== Polar metabolites in brain of female NSG mice (negative-ion HILIC) ==

Whole brains were taken from untreated adult female NOD scid gamma (NSG) mice that served as controls in a pharmacokinetic study of Fasnall. Fasnall was first described as a fatty acid synthase inhibitor but acts on respiratory Complex I. The extracts were measured by targeted LC-MS in negative ion mode.

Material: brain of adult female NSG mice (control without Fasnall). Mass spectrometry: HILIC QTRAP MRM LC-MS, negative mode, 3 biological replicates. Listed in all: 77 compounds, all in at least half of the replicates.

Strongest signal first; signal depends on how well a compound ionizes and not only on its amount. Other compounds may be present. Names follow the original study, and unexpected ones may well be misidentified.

rank	compound	detected_in
1	N-Acetylaspartic acid	3/3
2	Lactic acid	3/3
3	Taurine	3/3
4	Glutamic acid	3/3
5	Aspartic acid	3/3
6	Malic acid	3/3
7	Phosphoethanolamine	3/3
8	AMP	3/3
9	Citric acid or Isocitric acid	3/3
10	Palmitic acid	3/3
11	myo-Inositol	3/3
12	Uridine	3/3
13	Citric acid	3/3
14	GSSG	3/3
15	dGDP	3/3
16	UDP-glucose	3/3
17	Xanthine	3/3
18	GMP	3/3
19	Succinic acid	3/3
20	Acetic acid	3/3
21	Glycerol 3-phosphate	3/3
22	Glycerol 1-phosphate	3/3
23	IMP	3/3
24	NAD+	3/3
25	Fumaric acid	3/3
26	Palmitoleic acid	3/3
27	UDP-N-acetylglucosamine	3/3
28	Phenylalanine	3/3
29	Phosphoenolpyruvic acid	3/3
30	Stearic acid	3/3
31	Myristic acid	3/3
32	Citrulline	3/3
33	Dihydroxyacetone phosphate	3/3
34	Uric acid	3/3
35	Glucose 6-phosphate	2/3
36	3-Hydroxybutyric acid	3/3
37	FAD	3/3
38	Asparagine	3/3
39	NADH	3/3
40	Propionic acid	3/3
41	Coenzyme A	3/3
42	Orotic acid	3/3
43	O-Acetylserine	3/3
44	3-Hydroxyisobutyric acid	3/3
45	Mannitol	3/3
46	Pyroglutamic acid	3/3
47	Acetyl-CoA	3/3
48	Fructose	3/3
49	Isocitric acid	3/3
50	Sorbitol	3/3
51	cis-Aconitic acid	3/3
52	UDP	3/3
53	Methylmalonic acid	3/3
54	Malonic acid	3/3
55	Indole-3-carboxylic acid	3/3
56	Butyric acid	3/3
57	NADP+	3/3
58	Itaconic acid	3/3
59	Phosphocreatine	3/3
60	Deoxyuridine	3/3
61	Pyruvic acid	3/3
62	2-Hydroxybutyric acid	3/3
63	Mevalonate pyrophosphate	3/3
64	CDP	3/3
65	FAICAR	3/3
66	2-Hydroxyisocaproic acid	3/3
67	Formylmethionine	3/3
68	N-Acetylglycine	3/3
69	O-Phosphoserine	3/3
70	NADPH	3/3
71	Oleoyl-CoA	3/3
72	Palmitoyl-CoA	3/3
73	Butyryl-CoA	3/3
74	Formyl-CoA	3/3
75	Succinyl-CoA	3/3
76	Palmitoleoyl-CoA	3/3
77	Myristoyl-CoA	3/3

N-acetylaspartate, a metabolite made mainly by neurons, leads the list, followed by lactate, taurine and glutamate, as expected for brain tissue. Long-chain acyl-CoAs such as palmitoyl- and oleoyl-CoA were not detected.